## Danio rerio arfgef1 ADP-ribosylation factor guanine nucleotide-exchange factor 1 (brefeldin A-inhibited)

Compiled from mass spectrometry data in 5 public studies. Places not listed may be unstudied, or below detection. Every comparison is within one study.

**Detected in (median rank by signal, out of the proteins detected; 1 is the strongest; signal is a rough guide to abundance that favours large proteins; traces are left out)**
- gastrointestinal tract; rank 310 of 1700 (1 study)
- sperm; rank 3100 of 4700 (1 study)
- larva; rank 3700 of 6000 (1 study)
- ventricle; rank 3400 of 5000 (1 study)
- atrium; rank 3700 of 5300 (1 study)
- PAC2 cells; rank 4100 of 6400 (1 study)